## Leaf proteome of cytokinin-depleted (DEX:CKX) Arabidopsis after cold under low light versus warm standard-light controls

These plants carry a barley cytokinin oxidase/dehydrogenase gene (HvCKX2) under a dexamethasone-inducible promoter, so adding dexamethasone lowers their cytokinin levels by breaking the hormone down. Leaves from induced plants held at 5 °C under dim light (20 µmol m-2 s-1) for seven days were compared with induced plants kept at 20 °C under standard light. Temperature and light both differ between the groups.

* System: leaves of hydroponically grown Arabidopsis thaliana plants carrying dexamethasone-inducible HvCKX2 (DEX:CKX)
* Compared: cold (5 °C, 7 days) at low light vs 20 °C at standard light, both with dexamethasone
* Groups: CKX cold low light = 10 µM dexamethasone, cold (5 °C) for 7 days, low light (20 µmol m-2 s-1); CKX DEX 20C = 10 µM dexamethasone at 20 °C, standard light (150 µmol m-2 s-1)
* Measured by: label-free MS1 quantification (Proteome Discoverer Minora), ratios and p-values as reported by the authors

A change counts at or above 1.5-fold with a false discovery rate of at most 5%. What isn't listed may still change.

Of 1264 proteins tested, 29 were higher and 27 lower in “CKX cold low light” than in “CKX DEX 20C”.

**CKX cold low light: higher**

| gene | accession | description | fold |
| --- | --- | --- | --- |
| At3g01520 | Q8LGG8 | Universal stress protein A-like protein | 12x |
| LYSA2 | Q94A94 | Diaminopimelate decarboxylase 2, chloroplastic | 12x |
| At2g30930 | AT2G30930 | Expressed protein | 6.2x |
| RPS25E | Q9T029 | Small ribosomal subunit protein eS25w | 5.3x |
| FKBP18 | Q9LM71 | Peptidyl-prolyl cis-trans isomerase FKBP18, chloroplastic | 5.3x |
| CYS1 | Q945Q1 | Cysteine proteinase inhibitor 1 | 4.2x |
| SGT1B | Q9SUT5 | Protein SGT1 homolog B | 3.9x |
| AAC1 | P31167 | ADP,ATP carrier protein 1, mitochondrial | 3.8x |
| RPL5B | P49227 | Large ribosomal subunit protein uL18y | 3.7x |
| RPS6A | O48549 | Small ribosomal subunit protein eS6z | 3.7x |
| At5g65350 | Q9FKQ3 | Histone H3-like 5 | 3.6x |
| COR15A | Q42512 | Protein COLD-REGULATED 15A, chloroplastic | 3.5x |
| RH7 | Q39189 | DEAD-box ATP-dependent RNA helicase 7 | 3.4x |
| AT4G17720.1 | AT4G17720.1 |  | 3.4x |
| RD29A | Q06738 | Low-temperature-induced 78 kDa protein | 3.4x |
| psaA | P56766 | Photosystem I P700 chlorophyll a apoprotein A1 | 3.2x |
| At3g22120 | AT3G22120 | Hydrophobic seed protein domain-containing protein | 3.1x |
| RPT4A | Q9SEI3 | 26S proteasome regulatory subunit 10B homolog A | 3.1x |
| CHS | P13114 | Chalcone synthase | 3x |
| RGP5 | Q9FFD2 | Probable UDP-arabinopyranose mutase 5 | 2.9x |
| At4g31530 | AT4G31530 | NAD(P)-binding domain-containing protein | 2.9x |
| At3g43540 | AT3G43540 | Initiation factor 4F subunit (DUF1350) | 2.9x |
| RPL18AB | P51418 | Large ribosomal subunit protein eL20y | 2.9x |
| GAPC1 | P25858 | Glyceraldehyde-3-phosphate dehydrogenase GAPC1, cytosolic | 2.8x |
| RPS29A | Q680P8 | Small ribosomal subunit protein uS14z/uS14y/uS14x | 2.8x |
| MDN1 | A0A1P8AUY4 | Midasin | 2.7x |
| RPL22C | Q9FE58 | Large ribosomal subunit protein eL22y | 2.7x |
| RPS30A | P49689 | Small ribosomal subunit protein eS30z/eS30y/eS30x | 2.7x |
| PER12 | Q96520 | Peroxidase 12 | 2.6x |

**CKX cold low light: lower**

| gene | accession | description | fold |
| --- | --- | --- | --- |
| AT3G12670.1 | AT3G12670.1 |  | 6.2x |
| At1g54020 | Q9C5N8 | GDSL esterase/lipase At1g54020 | 5.6x |
| RPS3AA | Q9CAV0 | Small ribosomal subunit protein eS1z | 5.5x |
| SOX | Q9S850 | Sulfite oxidase | 5x |
| At1g16350 | Q9SA34 | Inosine-5'-monophosphate dehydrogenase 2 | 4.9x |
| NTR2 | Q39242 | Thioredoxin reductase 2 | 4.1x |
| EMB1144 | P57720 | Chorismate synthase, chloroplastic | 3.7x |
| CSD2 | O78310 | Superoxide dismutase [Cu-Zn] 2, chloroplastic | 3.4x |
| At5g52970 | Q9LVV5 | Thylakoid lumenal 15.0 kDa protein 2, chloroplastic | 3.4x |
| At1g52510 | AT1G52510 | (thale cress) hypothetical protein | 3.3x |
| BCA5 | Q94CE3 | Beta carbonic anhydrase 5, chloroplastic | 3.3x |
| PSRP6 | Q9FKP0 | Large ribosomal subunit protein cL38 | 3.3x |
| NIFU1 | Q93W77 | NifU-like protein 1, chloroplastic | 3.2x |
| CRK9 | O65469 | Putative cysteine-rich receptor-like protein kinase 9 | 3.1x |
| LTP1 | Q42589 | Non-specific lipid-transfer protein 1 | 2.9x |
| RBP45B | Q9SAB3 | Polyadenylate-binding protein RBP45B | 2.9x |
| At5g47190 | Q8RXX5 | Large ribosomal subunit protein bL19cy | 2.8x |
| PYL1 | Q8VZS8 | Abscisic acid receptor PYL1 | 2.8x |
| GAMMACAL1 | Q9FMV1 | Gamma carbonic anhydrase-like 1, mitochondrial | 2.7x |
| RPL7AA | P49692 | Large ribosomal subunit protein eL8z | 2.7x |
| At1g80480 | AT1G80480 | CobW C-terminal domain-containing protein | 2.7x |
| At5g45170 | AT5G45170 | Haloacid dehalogenase-like hydrolase (HAD) superfamily protein | 2.6x |
| FQR1 | Q9LSQ5 | NAD(P)H dehydrogenase (quinone) FQR1 | 2.4x |
| ALY1 | Q8L773 | THO complex subunit 4A | 2.4x |
| GSTU19 | Q9ZRW8 | Glutathione S-transferase U19 | 2.3x |
| At1g62780 | AT1G62780 | Dimethylallyl, adenosine tRNA methylthiotransferase | 2.3x |
| STR1 | O64530 | Thiosulfate/3-mercaptopyruvate sulfurtransferase 1, mitochondrial | 2.2x |

The cold-regulated proteins COR15A and RD29A increase, together with chalcone synthase from the flavonoid pathway and several cytosolic ribosomal proteins. The ABA receptor PYL1, the chloroplast copper/zinc superoxide dismutase CSD2 and several chloroplast proteins decrease.